## Homo sapiens XRCC6 X-ray repair cross-complementing protein 6 (entries 1 to 285 of 1425)

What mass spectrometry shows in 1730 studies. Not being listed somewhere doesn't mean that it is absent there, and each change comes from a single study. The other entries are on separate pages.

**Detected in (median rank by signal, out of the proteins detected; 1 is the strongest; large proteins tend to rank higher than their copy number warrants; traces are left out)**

- prostate tumor orthograft (Homo sapiens with Mus musculus)	#6 of 3000 (1 study)
- mammary xenograft tumor (Homo sapiens with Mus musculus)	#21 of 8100 (1 study)
- COR-L24 cells	#28 of 8500 (1 study)
- giant cell tumor of bone cells	#29 of 7000 (1 study)
- urothelial tumor cells	#23 of 3700 (1 study)
- low-grade serous ovarian cancer cells	#25 of 3400 (1 study)
- HFFF-TERT fibroblasts (Homo sapiens with human cytomegalovirus)	#35 of 5800 (1 study)
- Ewing sarcoma xenograft tumors (Homo sapiens with Mus musculus)	#35 of 5600 (1 study)
- HEK293T cells (Homo sapiens with Severe acute respiratory syndrome coronavirus 2)	#34 of 5200 (1 study)
- A673 cells	#38 of 5900 (2 studies, 26 to 51)
- CD34+ hematopoietic stem/progenitor cells	#42 of 7000 (1 study)
- SU.86.86 cells	#47 of 7900 (1 study)
- RC-K8 cells	#47 of 7800 (1 study)
- urothelial tumoroids	#33 of 3800 (1 study)
- osteosarcoma cells	#45 of 7100 (1 study)
- THP-1 macrophages (Homo sapiens with Vaccinia virus)	#46 of 7200 (1 study)
- 1BR3-hTERT cells	#47 of 7400 (1 study)
- WaGa cells (Homo sapiens with Merkel cell polyomavirus)	#37 of 4200 (1 study)
- MKL-1 cells (Homo sapiens with Merkel cell polyomavirus)	#36 of 3900 (1 study)
- RD cells (Homo sapiens with Enterovirus A71)	#30 of 2600 (1 study)
- LM2 cells	#51 of 7400 (1 study)
- 1321N1 cells	#64 of 11000 (1 study)
- SNU-C5 cells (Homo sapiens with Escherichia coli)	#59 of 9100 (1 study)
- T2 cells	#43 of 4700 (1 study)
- MDA-MB-231-LM2 cells	#47 of 5600 (1 study)
- CD4+CCR6+ T cells	#45 of 5000 (1 study)
- iPSC-derived neuronal cells	#56 of 7600 (1 study)
- GP2d cells	#51 of 6200 (1 study)
- iPSC-derived neural cells	#60 of 8300 (1 study)
- ovarian clear cell carcinoma cells	#52 of 6100 (1 study)
- KYSE-270 cells	#61 of 8300 (1 study)
- SNU-C5 cells	#60 of 8000 (1 study)
- NALM-6 cells	#61 of 8100 (1 study)
- PeTa cells	#41 of 3700 (1 study)
- B-ALL cells	#30 of 1800 (1 study)
- ACH-3P cells	#36 of 2600 (1 study)
- HepAD38 cells	#47 of 4400 (1 study)
- naive T cells	#54 of 5400 (1 study)
- HLE-B3 cells	#51 of 4600 (1 study)
- OCI-Ly1 cells	#68 of 7900 (1 study)
- conventional CD4+ T cells	#42 of 3000 (1 study)
- A549 cells (Homo sapiens with Simian adenovirus Y25 with Severe acute respiratory syndrome coronavirus 2)	#62 of 6400 (1 study)
- MEL202 R625G-DEG cells	#70 of 7900 (1 study)
- NCI-H929 cells	#73 of 8500 (1 study)
- neural progenitor cells	#60 of 5700 (5 studies, 25 to 110)
- 293T cells (Homo sapiens with Severe acute respiratory syndrome coronavirus 2)	#69 of 7600 (1 study)
- iPS cells	#46 of 3400 (5 studies, 29 to 150)
- mesangial cells	#66 of 6800 (1 study)
- Caco-2 cells (Homo sapiens with Severe acute respiratory syndrome coronavirus 2)	#57 of 5100 (4 studies, 43 to 68)
- NCI-H1568 cells	#68 of 7200 (1 study)
- differentiated neural progenitor cells	#62 of 5900 (1 study)
- AML blasts	#62 of 5800 (2 studies, 47 to 77)
- medulloblastoma	#72 of 7700 (2 studies, 54 to 90)
- iPSC-derived cardiac cells	#68 of 6800 (1 study)
- MOLT-4 cells	#62 of 5600 (2 studies, 29 to 95)
- telencephalic organoids	#64 of 5900 (1 study)
- SW1990 cells	#70 of 7000 (1 study)
- embryonic stem cells	#70 of 7100 (6 studies, 9 to 160)
- cervical squamous cell carcinoma cells	#67 of 6300 (1 study)
- neurons	#64 of 5800 (1 study)
- CD3+ T cells	#47 of 3100 (1 study)
- peripheral blood leukocytes	#54 of 4100 (1 study)
- TT cells	#77 of 8100 (1 study)
- SaOS-2 cells	#63 of 5400 (2 studies, 58 to 68)
- Panc 10.05 cells	#64 of 5500 (1 study)
- mammary epithelial and breast cancer cell lines	#57 of 4300 (1 study)
- Expi293F cells	#51 of 3400 (1 study)
- neural stem cells	#81 of 8400 (2 studies, 72 to 90)
- memory T cells	#66 of 5500 (1 study)
- OMM2.3 cells	#51 of 3300 (1 study)
- Huh7 cells (Homo sapiens with SARS coronavirus)	#72 of 6500 (1 study)
- stem cell-derived cerebral organoids	#67 of 5600 (1 study)
- HCT116 cells	#64 of 5100 (34 studies, middle half 51 to 100)
- KG-1a cells	#70 of 6000 (1 study)
- iPSC-derived podocytes	#53 of 3400 (1 study)
- NB4 cells	#64 of 4900 (2 studies, 51 to 78)
- KBM-7 cells	#80 of 7500 (1 study)
- SK-MEL-28 cells	#78 of 7000 (2 studies, 68 to 87)
- fibroblasts (Homo sapiens with Human betaherpesvirus 5)	#77 of 6900 (1 study)
- TIG-3 cells	#76 of 6700 (1 study)
- peripheral blood leukemia cells	#70 of 5600 (3 studies, 58 to 110)
- Hep3B2.1-7 cells	#76 of 6600 (1 study)
- T-ALL cells	#65 of 4800 (2 studies, 38 to 92)
- SIG-M5 cells	#72 of 5800 (1 study)
- regulatory T cells	#53 of 3100 (1 study)
- GSC456 glioblastoma stem cells	#80 of 7000 (1 study)
- OCI-AML2 cells	#70 of 5200 (2 studies, 54 to 85)
- SET-2 cells	#74 of 5900 (1 study)
- double-positive cells	#73 of 5800 (1 study)
- SKM-1 cells	#75 of 6000 (1 study)
- Merkel cell carcinoma xenograft tumor (Homo sapiens with Mus musculus)	#100 of 11000 (1 study)
- LS180 cells	#100 of 11000 (1 study)
- OV81.2 cells	#83 of 7200 (1 study)
- patient-derived tumoroids	#80 of 6600 (1 study)
- CD34+ bone marrow cells	#63 of 4100 (1 study)
- C-28/I2 cells	#61 of 3800 (1 study)
- A549 cells (Homo sapiens with Human adenovirus C serotype 5)	#74 of 5600 (1 study)
- THP-1 cells (Homo sapiens with Semliki Forest virus)	#70 of 4900 (1 study)
- GAMG cells	#84 of 7000 (2 studies, 43 to 120)
- tumor pericytes	#75 of 5600 (1 study)
- testis	#62 of 3900 (2 studies, 45 to 80)
- EOL-1 cells	#77 of 5900 (1 study)
- SW480 and SW620 cells	#61 of 3700 (1 study)
- Caco-2 cells	#68 of 4500 (7 studies, 42 to 270)
- NT2-D1 cells	#71 of 4800 (1 study)
- ML-2 cells	#78 of 5800 (1 study)
- AC16 cells (Homo sapiens with Severe acute respiratory syndrome coronavirus 2)	#68 of 4400 (1 study)
- thymus	#57 of 3100 (1 study)
- cancer cell lines	#86 of 6900 (2 studies, 52 to 120)
- Huh7 cells (Homo sapiens with Severe acute respiratory syndrome coronavirus 2)	#80 of 5900 (2 studies, 66 to 93)
- 293T cells	#77 of 5400 (2 studies, 72 to 82)
- chronic lymphocytic leukemia cells	#65 of 3800 (3 studies, 54 to 120)
- KM12L4a cells	#79 of 5600 (1 study)
- induced pluripotent stem cells	#88 of 7000 (20 studies, middle half 47 to 130)
- HK-2 cells (Homo sapiens with Severe acute respiratory syndrome coronavirus 2)	#70 of 4300 (1 study)
- medulloblastoma tumor	#97 of 8300 (1 study)
- BxPC-3 cells	#62 of 3300 (3 studies, 61 to 130)
- Calu-3 cells	#92 of 7400 (2 studies, 52 to 130)
- cultured cancer cells	#98 of 8300 (1 study)
- JeKo-1 cells	#80 of 5500 (1 study)
- HFFF-TERT fibroblasts	#90 of 6900 (2 studies, 59 to 120)
- KG-1 cells	#84 of 6000 (1 study)
- OCI-AML5 cells	#83 of 5900 (1 study)
- K029A cells	#88 of 6600 (1 study)
- pluripotent stem cells	#82 of 5600 (1 study)
- SK-N-BE(2) cells (Homo sapiens with Human alphaherpesvirus 3)	#82 of 5600 (1 study)
- HEL92.1.7 cells	#84 of 5800 (1 study)
- HFFF-TERT fibroblasts (Homo sapiens with Vaccinia virus)	#92 of 6900 (2 studies, 62 to 120)
- Flp-In 293 cells	#98 of 7700 (1 study)
- SW620 cells	#80 of 5000 (6 studies, 51 to 150)
- 451Lu cells	#71 of 4000 (1 study)
- SK-N-BE(2) cells	#92 of 6600 (2 studies, 77 to 110)
- NCH82 cells	#58 of 2600 (1 study)
- SW480 cells	#93 of 6500 (9 studies, middle half 74 to 110)
- RKO cells	#84 of 5200 (9 studies, middle half 70 to 90)
- SF188 cells	#61 of 2800 (1 study)
- Patu-T cells	#61 of 2800 (1 study)
- embryoid bodies	#99 of 7200 (1 study)
- induced regulatory T cells	#69 of 3500 (1 study)
- fibroblasts (Homo sapiens with human cytomegalovirus)	#95 of 6600 (1 study)
- H1792 cells	#63 of 2900 (1 study)
- MCF7 and T47D cells	#100 of 7400 (1 study)
- Calu-3 cells (Homo sapiens with Severe acute respiratory syndrome coronavirus 2)	#100 of 7400 (4 studies, 47 to 180)
- LNCaP-abl cells	#51 of 1900 (1 study)
- RS4;11 cells	#91 of 5800 (1 study)
- cortical organoids	#83 of 4800 (5 studies, 74 to 120)
- Jurkat cells	#84 of 5000 (20 studies, middle half 58 to 110)
- glioma stem cells	#100 of 7000 (3 studies, 60 to 190)
- placenta barrier model	#100 of 7000 (1 study)
- OSU-CLL cells	#35 of 840 (1 study)
- SW1710 cells	#61 of 2500 (1 study)
- low-grade serous ovarian carcinoma cell lines	#90 of 5500 (1 study)
- metastatic pancreatic ductal adenocarcinoma tumor	#100 of 7000 (1 study)
- SKOV3-IP1 cells	#98 of 6300 (1 study)
- JJN-3 cells	#110 of 8400 (1 study)
- OCI-AML3 cells	#82 of 4300 (3 studies, 37 to 160)
- MAST109 cells	#120 of 8700 (1 study)
- TEX cells	#100 of 6800 (1 study)
- MDA-MB-468 cells	#94 of 5600 (5 studies, 59 to 200)
- OE33 cells	#85 of 4600 (2 studies, 48 to 120)
- HUVEC-CS cells	#97 of 5900 (1 study)
- KMS-34 cells	#86 of 4700 (1 study)
- PEER cells	#74 of 3400 (1 study)
- acute myeloid leukemia cells	#84 of 4300 (1 study)
- SeAx cells	#76 of 3500 (1 study)
- ERα-CALUX cells	#89 of 4700 (1 study)
- luminal progenitor cells	#99 of 5800 (1 study)
- NB1 cells	#120 of 8300 (2 studies, 65 to 170)
- MUTZ-3 cells	#84 of 4200 (1 study)
- peripheral blood AML blasts	#97 of 5500 (1 study)
- gastric cancer cell lines	#110 of 7500 (1 study)
- HFFF2 cells (Homo sapiens with Human betaherpesvirus 5)	#110 of 6800 (1 study)
- SNU-423 cells	#110 of 6600 (1 study)
- D283 Med cells	#130 of 9600 (1 study)
- iPSC-derived astrocytes (Homo sapiens with JC polyomavirus)	#120 of 7600 (1 study)
- U2OS cells	#92 of 4800 (20 studies, middle half 54 to 160)
- H4 cells	#95 of 5100 (1 study)
- Huh7 cells (Homo sapiens with MERS coronavirus)	#110 of 6900 (1 study)
- pancreatic duct-like organoids	#96 of 5200 (2 studies, 66 to 120)
- U1 cells (Homo sapiens with Human immunodeficiency virus 1)	#110 of 6400 (1 study)
- iPSC-derived cardiomyocyte differentiation culture	#88 of 4400 (1 study)
- bladder cancer cell lines	#93 of 4900 (1 study)
- lymphoblastoid cells	#80 of 3600 (2 studies, 63 to 98)
- internal thoracic artery endothelial cells	#74 of 3000 (1 study)
- C1R cells	#64 of 2200 (1 study)
- pericytes	#110 of 6500 (1 study)
- A549-ACE2 cells	#100 of 5700 (3 studies, 99 to 240)
- U-937 cells	#96 of 4900 (7 studies, 57 to 150)
- PNT1A cells	#100 of 5300 (1 study)
- QH cells	#82 of 3500 (1 study)
- RH36 cells	#90 of 4300 (1 study)
- enteroids	#110 of 6300 (1 study)
- naive pluripotent stem cells	#91 of 4300 (1 study)
- HCCLM3 cells	#110 of 5800 (1 study)
- HAP1 cells	#120 of 7000 (12 studies, middle half 76 to 180)
- SU-DIPGXIII cells	#72 of 2600 (1 study)
- tumor	#110 of 6200 (1 study)
- KM12C cells	#120 of 6800 (1 study)
- SUM159PT cells	#110 of 5600 (6 studies, 52 to 260)
- bone marrow mesenchymal stem cells	#90 of 4000 (3 studies, 77 to 150)
- SD-1 cells	#110 of 5700 (1 study)
- lymphoma cell lines	#140 of 9100 (1 study)
- HFFF-TERT fibroblasts (Homo sapiens with Human betaherpesvirus 5)	#120 of 7000 (2 studies, 110 to 130)
- A549-ACE2 cells (Homo sapiens with Severe acute respiratory syndrome coronavirus 2)	#110 of 5700 (3 studies, 100 to 240)
- colon cancer cells	#110 of 6100 (1 study)
- pancreatic neuroendocrine neoplasm	#120 of 7000 (1 study)
- hESC-derived organoids	#120 of 7200 (1 study)
- Mast97 cells	#140 of 8700 (1 study)
- KM12 cells	#110 of 5500 (2 studies, 52 to 160)
- retinal pigment epithelium	#120 of 7100 (1 study)
- SCC13 cells	#97 of 4400 (1 study)
- MO3.13 cells	#63 of 1800 (4 studies, 30 to 210)
- mobilized peripheral blood CD34+ cells	#130 of 8300 (1 study)
- liver sinusoidal endothelial cells	#120 of 6800 (1 study)
- MRC-5 cells (Homo sapiens with Simian adenovirus Y25 with Severe acute respiratory syndrome coronavirus 2)	#110 of 5900 (1 study)
- PLB-985 cells	#110 of 5900 (1 study)
- HEK293T cells	#100 of 4700 (50 studies, middle half 80 to 150)
- MDA-MB-435 cells	#67 of 2000 (1 study)
- Huh7 cells	#120 of 6500 (14 studies, middle half 100 to 180)
- umbilical cord blood	#70 of 2200 (1 study)
- Hs 578T cells	#110 of 5600 (2 studies, 97 to 130)
- SiHa cells (Homo sapiens with Human papillomavirus type 16)	#94 of 3900 (1 study)
- Flp-In T-REx 293 cells	#140 of 8300 (1 study)
- trophectoderm-like cells	#140 of 8600 (1 study)
- BPH1 cells	#60 of 1600 (1 study)
- HL-60 cells	#100 of 4600 (6 studies, 58 to 430)
- neural stem cell spheroids	#78 of 2600 (1 study)
- ventricular zone	#77 of 2600 (1 study)
- renal proximal tubular epithelial cells	#130 of 7500 (1 study)
- CCRF-CEM cells	#92 of 3600 (1 study)
- BT-474 cells	#120 of 5800 (4 studies, 41 to 300)
- THP-1 cells	#100 of 4400 (20 studies, middle half 70 to 180)
- activated CD4+ T cells	#90 of 3400 (1 study)
- cortical plate	#78 of 2600 (1 study)
- LOUCY cells	#93 of 3600 (1 study)
- CD8+ CAR-T cells	#120 of 6400 (1 study)
- H9 embryonic stem cells	#100 of 4600 (1 study)
- 143B cells	#100 of 4500 (1 study)
- KM12SM cells	#130 of 6700 (1 study)
- A549 cells	#120 of 6200 (33 studies, middle half 100 to 220)
- DLD-1 cells	#96 of 3800 (9 studies, middle half 77 to 130)
- naive B cells	#90 of 3300 (2 studies, 71 to 110)
- iPSC-derived myoblasts	#120 of 5700 (1 study)
- HepG2 cells	#120 of 5700 (22 studies, middle half 81 to 170)
- KCNR cells	#150 of 8700 (1 study)
- astrocytes (Homo sapiens with Human immunodeficiency virus 1 with Severe acute respiratory syndrome coronavirus 2)	#120 of 5600 (1 study)
- brainstem organoids	#86 of 3000 (1 study)
- PL-21 cells	#120 of 5700 (1 study)
- melanoma	#140 of 7300 (3 studies, 62 to 390)
- ABC-1 cells	#91 of 3300 (1 study)
- renal proximal tubular epithelial cells (Homo sapiens with BK polyomavirus)	#140 of 7500 (1 study)
- CD4+ CAR-T cells	#110 of 5100 (1 study)
- HSMM-C3 cells	#100 of 4100 (1 study)
- bone marrow leukemic blasts	#74 of 2200 (1 study)
- HaCaT cells (Homo sapiens with Human alphaherpesvirus 1)	#120 of 5800 (1 study)
- A549 cells (Homo sapiens with Influenza A virus)	#130 of 7100 (4 studies, 92 to 180)
- BT-549 cells	#120 of 5900 (4 studies, 89 to 360)
- MOLT-16 cells	#93 of 3400 (1 study)
- iPSC-derived retinal pigment epithelium	#140 of 7600 (1 study)
- lentoid bodies	#150 of 8700 (1 study)
- fibroblasts (Homo sapiens with Murine respirovirus)	#140 of 7300 (1 study)
- kidney tubular epithelial cells	#160 of 9200 (1 study)
- HPB-ALL cells	#93 of 3200 (1 study)
- SW48 cells	#95 of 3400 (1 study)
- UPMD2 cells	#92 of 3200 (1 study)
- 92-1 cells	#89 of 2900 (1 study)
- cancer-associated fibroblasts	#130 of 6700 (2 studies, 130 to 140)
- VCaP cells	#130 of 6300 (2 studies, 65 to 200)
- iPSC-derived cortical neurons	#120 of 5500 (2 studies, 110 to 130)
- pancreatic β-like cell spheroids	#82 of 2400 (1 study)
- KARPAS-45 cells	#98 of 3400 (1 study)
- LNCaP cells	#120 of 5000 (8 studies, middle half 85 to 140)
- Ewing sarcoma cells	#140 of 7300 (1 study)
- LUHMES cells	#120 of 4700 (2 studies, 33 to 200)
- astrocytes (Homo sapiens with Severe acute respiratory syndrome coronavirus 2)	#130 of 5600 (1 study)
- SUIT-2.028 cells	#71 of 1700 (1 study)
- DKFZ-BT66 cells	#130 of 5700 (1 study)
- LNCaP AI cells	#140 of 6700 (1 study)
- NCI-H838 cells	#96 of 3100 (1 study)
- P12-ICHIKAWA cells	#99 of 3300 (1 study)
- SK-N-SH cells (Homo sapiens with Severe acute respiratory syndrome coronavirus 2)	#120 of 4600 (1 study)
- HFF-1 cells (Homo sapiens with Human betaherpesvirus 5)	#120 of 5100 (1 study)
- cerebral organoids	#130 of 5400 (9 studies, middle half 62 to 140)
- ovarian carcinoma	#120 of 4400 (1 study)
- U-87 MG cells	#120 of 5200 (4 studies, 79 to 280)